Proteome of the human HPAF-II pancreatic adenocarcinoma cell line [1-481 of 1925]

HPAF-II is an established cell line from human pancreatic ductal adenocarcinoma that grows as epithelial cells in culture. Whole cells were analysed as a tumour-cell reference lacking the mouse stroma present in xenografts.

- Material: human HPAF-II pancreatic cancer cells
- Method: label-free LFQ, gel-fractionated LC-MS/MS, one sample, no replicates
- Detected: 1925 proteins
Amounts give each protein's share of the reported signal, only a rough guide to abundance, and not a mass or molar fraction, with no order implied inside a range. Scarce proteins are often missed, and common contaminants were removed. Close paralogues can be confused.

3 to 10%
- S100A6, Protein S100-A6 [P06703]

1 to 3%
- ALDOA, Fructose-bisphosphate aldolase A [P04075]
- ANXA2/ANXA2P2, Annexin A2 [P07355]
- CFL1, Cofilin-1 [P23528]
- ENO1, Alpha-enolase [P06733]
- GAPDH, Glyceraldehyde-3-phosphate dehydrogenase [P04406]
- GSTP1, Glutathione S-transferase P [P09211]
- HSP90AA1/HSP90AA2P/HSP90AA5P, Heat shock protein HSP 90-alpha [P07900]
- HSPB1, Heat shock protein beta-1 [P04792]
- PFN1, Profilin-1 [P07737]
- PKM, Pyruvate kinase PKM [P14618]
- PPIA/PPIAL4A/PPIAL4D, Peptidyl-prolyl cis-trans isomerase A [P62937]
- TPI1, Triosephosphate isomerase [P60174]
- YWHAZ, 14-3-3 protein zeta/delta [P63104]

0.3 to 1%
- ACTN4, Alpha-actinin-4 [O43707]
- AHNAK, Neuroblast differentiation-associated protein AHNAK [Q09666]
- ANXA1, Annexin A1 [P04083]
- ANXA4, Annexin A4 [P09525]
- ATP5F1B, ATP synthase F(1) complex subunit beta, mitochondrial [P06576]
- CBR1, Carbonyl reductase [NADPH] 1 [P16152]
- CLIC1, Chloride intracellular channel protein 1 [O00299]
- CLTC, Clathrin heavy chain 1 [Q00610]
- CRIP1, Cysteine-rich protein 1 [P50238]
- CSE1L, Exportin-2 [P55060]
- EEF2, Elongation factor 2 [P13639]
- ERO1A, ERO1-like protein alpha [Q96HE7]
- EZR, Ezrin [P15311]
- FLNA, Filamin-A [P21333]
- FLNB, Filamin-B [O75369]
- HSP90AB1/HSP90AA4P, Heat shock protein HSP 90-beta [P08238]
- HSP90B1, Endoplasmin [P14625]
- HSPA1A, Heat shock 70 kDa protein 1A/1B [P08107]
- HSPA5, Endoplasmic reticulum chaperone BiP [P11021]
- HSPA8, Heat shock cognate 71 kDa protein [P11142]
- HSPD1, 60 kDa heat shock protein, mitochondrial [P10809]
- HSPE1, 10 kDa heat shock protein, mitochondrial [P61604]
- LDHA, L-lactate dehydrogenase A chain [P00338]
- LGALS3, Galectin-3 [P17931]
- LIMA1, LIM domain and actin-binding protein 1 [Q9UHB6]
- LMNA, Prelamin-A/C [P02545]
- MDH2, Malate dehydrogenase, mitochondrial [P40926]
- NCL, Nucleolin [P19338]
- NME2, Nucleoside diphosphate kinase B [P22392]
- P4HB, Protein disulfide-isomerase [P07237]
- PGK1/PGK2, Phosphoglycerate kinase 1 [P00558]
- PLEC, Plectin [Q15149]
- PPIB, Peptidyl-prolyl cis-trans isomerase B [P23284]
- PRDX1, Peroxiredoxin-1 [Q06830]
- PRDX6, Peroxiredoxin-6 [P30041]
- PSME2, Proteasome activator complex subunit 2 [Q9UL46]
- RPS27A, Ubiquitin-ribosomal protein eS31 fusion protein [P62979]
- RPS3, Small ribosomal subunit protein uS3 [P23396]
- S100A10, Protein S100-A10 [P60903]
- S100P, Protein S100-P [P25815]
- TAGLN2, Transgelin-2 [P37802]
- TPM3, Tropomyosin alpha-3 chain [P06753]
- TPM4, Tropomyosin alpha-4 chain [P67936]
- YWHAB, 14-3-3 protein beta/alpha [P31946]

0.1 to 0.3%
- AK2, Adenylate kinase 2, mitochondrial [P54819]
- ALDH2, Aldehyde dehydrogenase, mitochondrial [P05091]
- ANXA3, Annexin A3 [P12429]
- ANXA5, Annexin A5 [P08758]
- APRT, Adenine phosphoribosyltransferase [P07741]
- ATIC, Bifunctional purine biosynthesis protein ATIC [P31939]
- ATP5PO, ATP synthase peripheral stalk subunit OSCP, mitochondrial [P48047]
- B2M, Beta-2-microglobulin [P61769]
- BLVRB, Flavin reductase (NADPH) [P30043]
- CACYBP, Calcyclin-binding protein [Q9HB71]
- Calm1, Calmodulin [E7EMB3]
- CALR, Calreticulin [P27797]
- CAP1, Adenylyl cyclase-associated protein 1 [Q01518]
- CAPG, Macrophage-capping protein [P40121]
- CAPNS1, Calpain small subunit 1 [P04632]
- CCT2, T-complex protein 1 subunit beta [P78371]
- CCT3, T-complex protein 1 subunit gamma [P49368]
- CCT4, T-complex protein 1 subunit delta [P50991]
- CCT8, T-complex protein 1 subunit theta [P50990]
- COMT, Catechol O-methyltransferase [P21964]
- COTL1, Coactosin-like protein [Q14019]
- COX5A, Cytochrome c oxidase subunit 5A, mitochondrial [P20674]
- CSTB, Cystatin-B [P04080]
- CTSB, Cathepsin B [P07858]
- CTSD, Cathepsin D [P07339]
- CYCS, Cytochrome c [P99999]
- DDT/DDTL, D-dopachrome decarboxylase [P30046]
- DYNC1H1, Cytoplasmic dynein 1 heavy chain 1 [Q14204]
- ECHS1, Enoyl-CoA hydratase, mitochondrial [P30084]
- EEF1B2, Elongation factor 1-beta [P24534]
- EEF1D, Elongation factor 1-delta [P29692]
- EEF1G, Elongation factor 1-gamma [P26641]
- EFHD2, EF-hand domain-containing protein D2 [Q96C19]
- EIF4H, Eukaryotic translation initiation factor 4H [Q15056]
- ETFB, Electron transfer flavoprotein subunit beta [P38117]
- FASN, Fatty acid synthase [P49327]
- FKBP3, Peptidyl-prolyl cis-trans isomerase FKBP3 [Q00688]
- GANAB, Neutral alpha-glucosidase AB [Q14697]
- GDI2, Rab GDP dissociation inhibitor beta [P50395]
- GPI, Glucose-6-phosphate isomerase [P06744]
- GSTO1, Glutathione S-transferase omega-1 [P78417]
- HMGB2, High mobility group protein B2 [P26583]
- HNRNPM, Heterogeneous nuclear ribonucleoprotein M [P52272]
- HNRNPU, Heterogeneous nuclear ribonucleoprotein U [Q00839]
- HSPA6/HSPA7, Heat shock 70 kDa protein 6 [P17066]
- HSPA9, Stress-70 protein, mitochondrial [P38646]
- IQGAP1, Ras GTPase-activating-like protein IQGAP1 [P46940]
- KLK6, Kallikrein-6 [Q92876]
- LDHB, L-lactate dehydrogenase B chain [P07195]
- LMNB1, Lamin-B1 [P20700]
- LYZ, Lysozyme C [P61626]
- MIF, Macrophage migration inhibitory factor [P14174]
- MTAP, S-methyl-5'-thioadenosine phosphorylase [Q13126]
- MTHFD1, C-1-tetrahydrofolate synthase, cytoplasmic [P11586]
- MVP, Major vault protein [Q14764]
- MYH14, Myosin-14 [Q7Z406]
- MYH9, Myosin-9 [P35579]
- MYOF, Myoferlin [Q9NZM1]
- PA2G4, Proliferation-associated protein 2G4 [Q9UQ80]
- PARK7, Parkinson disease protein 7 [Q99497]
- PCNA, Proliferating cell nuclear antigen [P12004]
- PDIA3, Protein disulfide-isomerase A3 [P30101]
- PDIA4, Protein disulfide-isomerase A4 [P13667]
- PDIA6, Protein disulfide-isomerase A6 [Q15084]
- PHB1, Prohibitin 1 [P35232]
- PNP, Purine nucleoside phosphorylase [P00491]
- PPA1, Inorganic pyrophosphatase [Q15181]
- PRDX2, Peroxiredoxin-2 [P32119]
- PRDX3, Thioredoxin-dependent peroxide reductase, mitochondrial [P30048]
- PSMA1, Proteasome subunit alpha type-1 [P25786]
- PSMA6, Proteasome subunit alpha type-6 [P60900]
- PSMA7, Proteasome subunit alpha type-7 [O14818]
- PSME1, Proteasome activator complex subunit 1 [Q06323]
- PTBP1, Polypyrimidine tract-binding protein 1 [P26599]
- RAB1B/RAB1C, Ras-related protein Rab-1B [Q9H0U4]
- RAB6A, Ras-related protein Rab-6A [P20340]
- RBP1, Retinol-binding protein 1 [P09455]
- RPL10A, Large ribosomal subunit protein uL1 [P62906]
- RPL18, Large ribosomal subunit protein eL18 [Q07020]
- RPL7, Large ribosomal subunit protein uL30 [P18124]
- RPS21, Small ribosomal subunit protein eS21 [P63220]
- RPS5, Small ribosomal subunit protein uS7 [P46782]
- RRBP1/NIN, Ribosome-binding protein 1 [Q9P2E9]
- S100A13, Protein S100-A13 [Q99584]
- S100A16, Protein S100-A16 [Q96FQ6]
- SERPINB1, Leukocyte elastase inhibitor [P30740]
- SERPINB6, Serpin B6 [P35237]
- SLC25A3, Solute carrier family 25 member 3 [Q00325]
- SPTAN1, Spectrin alpha chain, non-erythrocytic 1 [Q13813]
- SPTBN1, Spectrin beta chain, non-erythrocytic 1 [Q01082]
- SRI, Sorcin [P30626]
- STIP1, Stress-induced-phosphoprotein 1 [P31948]
- TCP1, T-complex protein 1 subunit alpha [P17987]
- TKT, Transketolase [P29401]
- TPD52L2, Tumor protein D54 [O43399]
- TUFM, Elongation factor Tu, mitochondrial [P49411]
- TXN, Thioredoxin [P10599]
- UGDH, UDP-glucose 6-dehydrogenase [O60701]
- VAMP8, Vesicle-associated membrane protein 8 [Q9BV40]
- VAPA, Vesicle-associated membrane protein-associated protein A [Q9P0L0]
- VDAC1, Non-selective voltage-gated ion channel VDAC1 [P21796]
- VIL1/AVIL, Villin-1 [P09327]
- WDR1, WD repeat-containing protein 1 [O75083]
- YWHAH, 14-3-3 protein eta [Q04917]
- YWHAQ, 14-3-3 protein theta [P27348]

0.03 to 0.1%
- AARS1, Alanine--tRNA ligase, cytoplasmic [P49588]
- ABHD14B, Putative protein-lysine deacylase ABHD14B [Q96IU4]
- ACADVL, Very long-chain specific acyl-CoA dehydrogenase, mitochondrial [P49748]
- ACLY, ATP-citrate synthase [P53396]
- ACO2, Aconitate hydratase, mitochondrial [Q99798]
- ACP1, Low molecular weight phosphotyrosine protein phosphatase [P24666]
- ACSL5, Long-chain-fatty-acid--CoA ligase 5 [Q9ULC5]
- ACTN1, Alpha-actinin-1 [P12814]
- AHNAK2, Protein AHNAK2 [Q8IVF2]
- AIMP1, Aminoacyl tRNA synthase complex-interacting multifunctional protein 1 [Q12904]
- AK4, Adenylate kinase 4, mitochondrial [P27144]
- ALDH1A3, Retinaldehyde dehydrogenase 3 [P47895]
- ALDH3A1, Aldehyde dehydrogenase, dimeric NADP-preferring [P30838]
- ANP32A/ANP32CP, Acidic leucine-rich nuclear phosphoprotein 32 family member A [P39687]
- ANXA10, Annexin A10 [Q9UJ72]
- ANXA11, Annexin A11 [P50995]
- APEX1, DNA repair nuclease/redox regulator APEX1 [P27695]
- APMAP, Adipocyte plasma membrane-associated protein [Q9HDC9]
- ARF4, ADP-ribosylation factor 4 [P18085]
- ARHGAP1, Rho GTPase-activating protein 1 [Q07960]
- ARHGDIA, Rho GDP-dissociation inhibitor 1 [P52565]
- ARPC5, Actin-related protein 2/3 complex subunit 5 [O15511]
- ASL, Argininosuccinate lyase [P04424]
- ASPH, Aspartyl/asparaginyl beta-hydroxylase [Q12797]
- ASS1, Argininosuccinate synthase [P00966]
- ATP2A2, Sarcoplasmic/endoplasmic reticulum calcium ATPase 2 [P16615]
- ATP5F1C, ATP synthase F(1) complex subunit gamma, mitochondrial [P36542]
- ATP5PB, ATP synthase peripheral stalk subunit b, mitochondrial [P24539]
- ATP5PD, ATP synthase peripheral stalk subunit d, mitochondrial [O75947]
- BANF1, Barrier-to-autointegration factor [O75531]
- BCAP31, B-cell receptor-associated protein 31 [P51572]
- BOLA2, BolA-like protein 2 [Q9H3K6]
- BTF3, Transcription factor BTF3 [P20290]
- C1QBP, Complement component 1 Q subcomponent-binding protein, mitochondrial [Q07021]
- CAD, Multifunctional protein CAD [P27708]
- CAND1/CAND2, Cullin-associated NEDD8-dissociated protein 1 [Q86VP6]
- CANX/CLGN, Calnexin [P27824]
- CAPN1, Calpain-1 catalytic subunit [P07384]
- CAPN2, Calpain-2 catalytic subunit [P17655]
- CAPZA1, F-actin-capping protein subunit alpha-1 [P52907]
- CAST, Calpastatin [P20810]
- CCT5, T-complex protein 1 subunit epsilon [P48643]
- CCT7, T-complex protein 1 subunit eta [Q99832]
- CD2AP, CD2-associated protein [Q9Y5K6]
- CD55, Complement decay-accelerating factor [P08174]
- CD59, CD59 glycoprotein [P13987]
- CEACAM5/CEACAM3/CEACAM8, Cell adhesion molecule CEACAM5 [P06731]
- CHCHD3, MICOS complex subunit MIC19 [Q9NX63]
- CMC1, COX assembly mitochondrial protein homolog [Q7Z7K0]
- CMPK1, UMP-CMP kinase [P30085]
- CNDP2, Cytosolic non-specific dipeptidase [Q96KP4]
- CNN2, Calponin-2 [Q99439]
- COA3, Cytochrome c oxidase assembly factor 3 homolog, mitochondrial [Q9Y2R0]
- COPA, Coatomer subunit alpha [P53621]
- COPB1, Coatomer subunit beta [P53618]
- COPB2, Coatomer subunit beta' [P35606]
- COPG1, Coatomer subunit gamma-1 [Q9Y678]
- CORO1B, Coronin-1B [Q9BR76]
- COX4I1, Cytochrome c oxidase subunit 4 isoform 1, mitochondrial [P13073]
- COX5B, Cytochrome c oxidase subunit 5B, mitochondrial [P10606]
- COX6B1, Cytochrome c oxidase subunit 6B1 [P14854]
- COX6C, Cytochrome c oxidase subunit 6C [P09669]
- CRABP2, Cellular retinoic acid-binding protein 2 [P29373]
- CS, Citrate synthase, mitochondrial [O75390]
- CTNNA1/CTNNA3, Catenin alpha-1 [P35221]
- CTNND1, Catenin delta-1 [O60716]
- CTSC, Dipeptidyl peptidase 1 [P53634]
- CTTN, Src substrate cortactin [Q14247]
- CYB5A, Cytochrome b5 [P00167]
- CYB5B, Cytochrome b5 type B [O43169]
- CYC1, Cytochrome c1, heme protein, mitochondrial [P08574]
- DARS1, Aspartate--tRNA ligase, cytoplasmic [P14868]
- DBI, Acyl-CoA-binding protein [P07108]
- DDB1, DNA damage-binding protein 1 [Q16531]
- DDX39B, Spliceosome RNA helicase DDX39B [Q13838]
- DHX9, ATP-dependent RNA helicase A [Q08211]
- DLST, Dihydrolipoyllysine-residue succinyltransferase component of 2-oxoglutarate dehydrogenase complex, mitochondrial [P36957]
- DNM2, Dynamin-2 [P50570]
- DSP, Desmoplakin [P15924]
- DSTN, Destrin [P60981]
- ECI1, Enoyl-CoA delta isomerase 1, mitochondrial [P42126]
- EHD1, EH domain-containing protein 1 [Q9H4M9]
- EIF2S1, Eukaryotic translation initiation factor 2 subunit 1 [P05198]
- EIF2S2, Eukaryotic translation initiation factor 2 subunit 2 [P20042]
- EIF3A, Eukaryotic translation initiation factor 3 subunit A [Q14152]
- EIF3B, Eukaryotic translation initiation factor 3 subunit B [P55884]
- EIF3C/EIF3CL, Eukaryotic translation initiation factor 3 subunit C [Q99613]
- EIF4E, Eukaryotic translation initiation factor 4E [P06730]
- EIF4G1, Eukaryotic translation initiation factor 4 gamma 1 [Q04637]
- EIF5, Eukaryotic translation initiation factor 5 [P55010]
- EIF6, Eukaryotic translation initiation factor 6 [P56537]
- EPB41L1, Band 4.1-like protein 1 [Q9H4G0]
- EPCAM, Epithelial cell adhesion molecule [P16422]
- EPHX1, Epoxide hydrolase 1 [P07099]
- EPRS1, Bifunctional glutamate/proline--tRNA ligase [P07814]
- ERP29, Endoplasmic reticulum resident protein 29 [P30040]
- ETFA, Electron transfer flavoprotein subunit alpha, mitochondrial [P13804]
- ETHE1, Persulfide dioxygenase ETHE1, mitochondrial [O95571]
- FABP5/FABP5P3, Fatty acid-binding protein 5 [Q01469]
- FAM162A, Protein FAM162A [Q96A26]
- FAM3C, Protein FAM3C [Q92520]
- FH, Fumarate hydratase, mitochondrial [P07954]
- FKBP4, Peptidyl-prolyl cis-trans isomerase FKBP4 [Q02790]
- FSCN1, Fascin [Q16658]
- FUBP1, Far upstream element-binding protein 1 [Q96AE4]
- G6PD, Glucose-6-phosphate 1-dehydrogenase [P11413]
- GARS1, Glycine--tRNA ligase [P41250]
- GART, Trifunctional purine biosynthetic protein adenosine-3 [P22102]
- GCN1, Stalled ribosome sensor GCN1 [Q92616]
- GFPT1, Glutamine--fructose-6-phosphate aminotransferase [isomerizing] 1 [Q06210]
- GLO1, Lactoylglutathione lyase [Q04760]
- GLUD1, Glutamate dehydrogenase 1, mitochondrial [P00367]
- GNAI2, Guanine nucleotide-binding protein G(i) subunit alpha-2 [P04899]
- GNPNAT1, Glucosamine 6-phosphate N-acetyltransferase [Q96EK6]
- GOT1, Aspartate aminotransferase, cytoplasmic [P17174]
- GOT2, Aspartate aminotransferase, mitochondrial [P00505]
- GRPEL1, GrpE protein homolog 1, mitochondrial [Q9HAV7]
- GSN/DNAI7, Gelsolin [P06396]
- GSR, Glutathione reductase, mitochondrial [P00390]
- GSTK1, Glutathione S-transferase kappa 1 [Q9Y2Q3]
- HADHA, Trifunctional enzyme subunit alpha, mitochondrial [P40939]
- HADHB, Trifunctional enzyme subunit beta, mitochondrial [P55084]
- HDGF, Hepatoma-derived growth factor [P51858]
- HIGD1A, HIG1 domain family member 1A, mitochondrial [Q9Y241]
- HINT1, Adenosine 5'-monophosphoramidase HINT1 [P49773]
- HLA-A, HLA class I histocompatibility antigen, A alpha chain [P04439]
- HNRNPA0, Heterogeneous nuclear ribonucleoprotein A0 [Q13151]
- HNRNPAB, Heterogeneous nuclear ribonucleoprotein A/B [Q99729]
- HNRNPL, Heterogeneous nuclear ribonucleoprotein L [P14866]
- HNRNPUL2, Heterogeneous nuclear ribonucleoprotein U-like protein 2 [Q1KMD3]
- HSD17B10, 3-hydroxyacyl-CoA dehydrogenase type-2 [Q99714]
- HSD17B12, Very-long-chain 3-oxoacyl-CoA reductase [Q53GQ0]
- HSD17B4, Peroxisomal multifunctional enzyme type 2 [P51659]
- HSPA4, Heat shock 70 kDa protein 4 [P34932]
- HSPH1, Heat shock protein 105 kDa [Q92598]
- HYOU1/TEX15, Hypoxia up-regulated protein 1 [Q9Y4L1]
- IDH1, Isocitrate dehydrogenase [NADP] cytoplasmic [O75874]
- IDH2, Isocitrate dehydrogenase [NADP], mitochondrial [P48735]
- IL18, Interleukin-18 [Q14116]
- ILF3, Interleukin enhancer-binding factor 3 [Q12906]
- IMMT, MICOS complex subunit MIC60 [Q16891]
- IMPDH2, Inosine-5'-monophosphate dehydrogenase 2 [P12268]
- ISG15, Ubiquitin-like protein ISG15 [P05161]
- ITGA6, Integrin alpha-6 [P23229]
- ITGB1, Integrin beta-1 [P05556]
- ITGB4, Integrin beta-4 [P16144]
- ITPA, Inosine triphosphate pyrophosphatase [Q9BY32]
- JPT1, Jupiter microtubule associated homolog 1 [Q9UK76]
- KARS1, Lysine--tRNA ligase [Q15046]
- KTN1, Kinectin [Q86UP2]
- LACTB2, Endoribonuclease LACTB2 [Q53H82]
- LAP3, Cytosol aminopeptidase [P28838]
- LASP1, LIM and SH3 domain protein 1 [Q14847]
- LCN2, Neutrophil gelatinase-associated lipocalin [P80188]
- LGALS1, Galectin-1 [P09382]
- LGALS3BP, Galectin-3-binding protein [Q08380]
- LGALS4, Galectin-4 [P56470]
- LGMN, Legumain [Q99538]
- LRPPRC, Leucine-rich PPR motif-containing protein, mitochondrial [P42704]
- LTA4H, Leukotriene A-4 hydrolase [P09960]
- LYPLA1, Acyl-protein thioesterase 1 [O75608]
- MAGOHB, Protein mago nashi homolog 2 [Q96A72]
- MANF, Mesencephalic astrocyte-derived neurotrophic factor [P55145]
- MAP4, Microtubule-associated protein 4 [P27816]
- MAPRE1, Microtubule-associated protein RP/EB family member 1 [Q15691]
- MATR3, Matrin-3 [P43243]
- MDH1, Malate dehydrogenase, cytoplasmic [P40925]
- MESD, LRP chaperone MESD [Q14696]
- MLEC, Malectin [Q14165]
- MMP7, Matrilysin [P09237]
- MT-CO2, Cytochrome c oxidase subunit 2 [P00403]
- MTCH2, Mitochondrial carrier homolog 2 [Q9Y6C9]
- MTPN, Myotrophin [P58546]
- MUC1, Mucin-1 [P15941]
- MYDGF, Myeloid-derived growth factor [Q969H8]
- MYO1C, Unconventional myosin-Ic [O00159]
- NAMPT, Nicotinamide phosphoribosyltransferase [P43490]
- NANS, N-acetylneuraminate-9-phosphate synthase [Q9NR45]
- NAPRT, Nicotinate phosphoribosyltransferase [Q6XQN6]
- NAXE, NAD(P)H-hydrate epimerase [Q8NCW5]
- NCEH1, Neutral cholesterol ester hydrolase 1 [Q6PIU2]
- NDUFA2, NADH dehydrogenase [ubiquinone] 1 alpha subcomplex subunit 2 [O43678]
- NONO, Non-POU domain-containing octamer-binding protein [Q15233]
- NPEPPS/NPEPPSL1, Puromycin-sensitive aminopeptidase [P55786]
- NUDT5, ADP-sugar pyrophosphatase [Q9UKK9]
- NUMA1, Nuclear mitotic apparatus protein 1 [Q14980]
- NUP205, Nuclear pore complex protein Nup205 [Q92621]
- OTUB1, Ubiquitin thioesterase OTUB1 [Q96FW1]
- PAFAH1B3, Platelet-activating factor acetylhydrolase IB subunit alpha1 [Q15102]
- PAICS, Bifunctional phosphoribosylaminoimidazole carboxylase/phosphoribosylaminoimidazole succinocarboxamide synthetase [P22234]
- PAK2, Serine/threonine-protein kinase PAK 2 [Q13177]
- PCMT1, Protein-L-isoaspartate(D-aspartate) O-methyltransferase [P22061]
- PDCD6IP, Programmed cell death 6-interacting protein [Q8WUM4]
- PDLIM1, PDZ and LIM domain protein 1 [O00151]
- PDLIM5, PDZ and LIM domain protein 5 [Q96HC4]
- PDLIM7, PDZ and LIM domain protein 7 [Q9NR12]
- PDXK, Pyridoxal kinase [O00764]
- PFDN2, Prefoldin subunit 2 [Q9UHV9]
- PFKP, ATP-dependent 6-phosphofructokinase, platelet type [Q01813]
- PGD, 6-phosphogluconate dehydrogenase, decarboxylating [P52209]
- PGLS, 6-phosphogluconolactonase [O95336]
- PGRMC1, Membrane-associated progesterone receptor component 1 [O00264]
- PLIN3, Perilipin-3 [O60664]
- PLS3, Plastin-3 [P13797]
- POR, NADPH--cytochrome P450 reductase [P16435]
- PPA2, Inorganic pyrophosphatase 2, mitochondrial [Q9H2U2]
- PPP1CA, Serine/threonine-protein phosphatase PP1-alpha catalytic subunit [P62136]
- PPP2R1A, Serine/threonine-protein phosphatase 2A 65 kDa regulatory subunit A alpha isoform [P30153]
- PRDX4, Peroxiredoxin-4 [Q13162]
- PRDX5, Peroxiredoxin-5, mitochondrial [P30044]
- PRKCSH, Glucosidase 2 subunit beta [P14314]
- PSAP, Prosaposin [P07602]
- PSMB1, Proteasome subunit beta type-1 [P20618]
- PSMB2, Proteasome subunit beta type-2 [P49721]
- PSMB3, Proteasome subunit beta type-3 [P49720]
- PSMB5, Proteasome subunit beta type-5 [P28074]
- PSMB8, Proteasome subunit beta type-8 [P28062]
- PSMC3, 26S protease regulatory subunit 6A [R4GNH3]
- PSMD2, 26S proteasome non-ATPase regulatory subunit 2 [Q13200]
- PYGB, Glycogen phosphorylase, brain form [P11216]
- PYM1, Partner of Y14 and mago [Q9BRP8]
- QARS1, Glutamine--tRNA ligase [P47897]
- RAB5C, Ras-related protein Rab-5C [P51148]
- RAD50, DNA repair protein RAD50 [Q92878]
- RALB, Ras-related protein Ral-B [P11234]
- RALY, RNA-binding protein Raly [Q9UKM9]
- RANBP1, Ran-specific GTPase-activating protein [P43487]
- RARS1, Arginine--tRNA ligase, cytoplasmic [P54136]
- RBM3, RNA-binding protein 3 [P98179]
- RCC1, Regulator of chromosome condensation [P18754]
- RCN1, Reticulocalbin-1 [Q15293]
- RDH11, Retinol dehydrogenase 11 [Q8TC12]
- REEP5, Receptor expression-enhancing protein 5 [Q00765]
- RNH1, Ribonuclease inhibitor [P13489]
- RNPEP, Aminopeptidase B [Q9H4A4]
- RPL13, Large ribosomal subunit protein eL13 [P26373]
- RPL13A/RPL13AP3, Large ribosomal subunit protein uL13 [P40429]
- RPL27A, Large ribosomal subunit protein uL15 [P46776]
- RPL4, Large ribosomal subunit protein uL4 [P36578]
- RPL5, Large ribosomal subunit protein uL18 [P46777]
- RPL9, Large ribosomal subunit protein uL6 [P32969]
- RPLP0, Large ribosomal subunit protein uL10 [P05388]
- RPLP1, Large ribosomal subunit protein P1 [P05386]
- RPLP2/RPLP1, Large ribosomal subunit protein P2 [P05387]
- RPN1, Dolichyl-diphosphooligosaccharide--protein glycosyltransferase subunit 1 [P04843]
- RTN3, Reticulon-3 [O95197]
- RTN4, Reticulon-4 [Q9NQC3]
- RTRAF, RNA transcription, translation and transport factor protein [Q9Y224]
- RUVBL2, RuvB-like 2 [Q9Y230]
- SARNP, SAP domain-containing ribonucleoprotein [P82979]
- SEPTIN2, Septin-2 [Q15019]
- SEPTIN9, Septin-9 [Q9UHD8]
- SERPINH1, Serpin H1 [P50454]
- SFPQ, Splicing factor, proline- and glutamine-rich [P23246]
- SHMT2, Serine hydroxymethyltransferase, mitochondrial [P34897]
- SLC25A11, Mitochondrial 2-oxoglutarate/malate carrier protein [Q02978]
- SLIRP, SRA stem-loop-interacting RNA-binding protein, mitochondrial [Q9GZT3]
- SND1, Staphylococcal nuclease domain-containing protein 1 [Q7KZF4]
- SNRNP70, U1 small nuclear ribonucleoprotein 70 kDa [P08621]
- SNRPA, U1 small nuclear ribonucleoprotein A [P09012]
- SNRPA1, U2 small nuclear ribonucleoprotein A' [P09661]
- SOD1, Superoxide dismutase [Cu-Zn] [P00441]
- SOD2, Superoxide dismutase [Mn], mitochondrial [P04179]
- SQOR, Sulfide:quinone oxidoreductase, mitochondrial [Q9Y6N5]
- SRP14, Signal recognition particle 14 kDa protein [P37108]
- SRSF9, Serine/arginine-rich splicing factor 9 [Q13242]
- SSB, Lupus La protein [P05455]
- SSBP1, Single-stranded DNA-binding protein, mitochondrial [Q04837]
- STAT1, Signal transducer and activator of transcription 1-alpha/beta [P42224]
- SUB1, Activated RNA polymerase II transcriptional coactivator p15 [P53999]
- TALDO1, Transaldolase [P37837]
- TARS1, Threonine--tRNA ligase 1, cytoplasmic [P26639]
- TBCA, Tubulin-specific chaperone A [O75347]
- TIMM13, Mitochondrial import inner membrane translocase subunit Tim13 [Q9Y5L4]
- TMX1, Thioredoxin-related transmembrane protein 1 [Q9H3N1]
- TPD52, Tumor protein D52 [P55327]
- TPT1/TPT1P8, Translationally-controlled tumor protein [P13693]
- TRAP1, Heat shock protein 75 kDa, mitochondrial [Q12931]
- TRIM28, Transcription intermediary factor 1-beta [Q13263]
- TSN, Translin [Q15631]
- TUBB8, Tubulin beta-8 chain [Q3ZCM7]
- TWF1, Twinfilin-1 [Q12792]
- TXNDC17, Thioredoxin domain-containing protein 17 [Q9BRA2]
- TXNRD1, Thioredoxin reductase 1, cytoplasmic [Q16881]
- UBE2V2, Ubiquitin-conjugating enzyme E2 variant 2 [Q15819]
- UGP2, UTP--glucose-1-phosphate uridylyltransferase [Q16851]
- UQCRC1, Cytochrome b-c1 complex subunit 1, mitochondrial [P31930]
- UQCRC2, Cytochrome b-c1 complex subunit 2, mitochondrial [P22695]
- UQCRFS1/UQCRFS1P1, Cytochrome b-c1 complex subunit Rieske, mitochondrial [P47985]
- UQCRH, Cytochrome b-c1 complex subunit 6, mitochondrial [P07919]
- UQCRQ, Cytochrome b-c1 complex subunit 8 [O14949]
- VAPB, Vesicle-associated membrane protein-associated protein B/C [O95292]
- VARS1, Valine--tRNA ligase [P26640]
- VASP, Vasodilator-stimulated phosphoprotein [P50552]
- VCL, Vinculin [P18206]
- VDAC2, Non-selective voltage-gated ion channel VDAC2 [P45880]
- WARS1, Tryptophan--tRNA ligase, cytoplasmic [P23381]

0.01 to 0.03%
- AKR1B10, Aldo-keto reductase family 1 member B10 [O60218]
- ANXA7, Annexin A7 [P20073]
- ATP5MK, ATP synthase F(0) complex subunit k, mitochondrial [Q96IX5]
- CRIP2, Cysteine-rich protein 2 [P52943]
- CYB5R3, NADH-cytochrome b5 reductase 3 [P00387]
- G3BP1, Ras GTPase-activating protein-binding protein 1 [Q13283]
- GNG12, Guanine nucleotide-binding protein G(I)/G(S)/G(O) subunit gamma-12 [Q9UBI6]
- GPD2, Glycerol-3-phosphate dehydrogenase, mitochondrial [P43304]
- HEXB, Beta-hexosaminidase subunit beta [P07686]
- INF2, Inverted formin-2 [Q27J81]
- LMO7, LIM domain only protein 7 [Q8WWI1]
- NAP1L1, Nucleosome assembly protein 1-like 1 [P55209]
- NDUFS3, NADH dehydrogenase [ubiquinone] iron-sulfur protein 3, mitochondrial [O75489]
- NHERF1, Na(+)/H(+) exchange regulatory cofactor NHE-RF1 [O14745]
- PMM2, Phosphomannomutase 2 [O15305]
- POTEE/POTEF/POTEKP, POTE ankyrin domain family member E [Q6S8J3]
- PSMB6, Proteasome subunit beta type-6 [P28072]
- RAB21, Ras-related protein Rab-21 [Q9UL25]
- SSR4, Translocon-associated protein subunit delta [P51571]
- TBCB, Tubulin-folding cofactor B [Q99426]
- TFRC, Transferrin receptor protein 1 [P02786]

The most abundant proteins are typical of epithelial cancer cells: S100A6, annexin A2, cyclophilin A, glycolytic enzymes such as pyruvate kinase, GAPDH and enolase, and chaperones. Epithelial and pancreatic cancer-associated proteins such as S100P, galectin-3, annexin A4 and ezrin are also prominent.